== Bos taurus LYPLA2 (palmitoyl-protein hydrolase) ==

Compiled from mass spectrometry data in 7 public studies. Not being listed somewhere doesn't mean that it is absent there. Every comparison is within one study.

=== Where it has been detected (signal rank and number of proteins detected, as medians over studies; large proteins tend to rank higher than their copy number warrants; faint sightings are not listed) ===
• rumen epithelium — no. 1200 of 3000 (1 study)
• kidney — no. 2100 of 5200 (1 study)
• cumulus cells — no. 1400 of 2100 (1 study)
• MDBK cells (Bos taurus with Caprine alphaherpesvirus 1) — no. 1700 of 3100 (1 study)
• anterior pituitary — no. 1900 of 3800 (1 study)
• MDBK cells — no. 1700 of 3100 (1 study)
• granulosa cells — no. 2100 of 4100 (1 study)
• testis — no. 2300 of 4400 (1 study)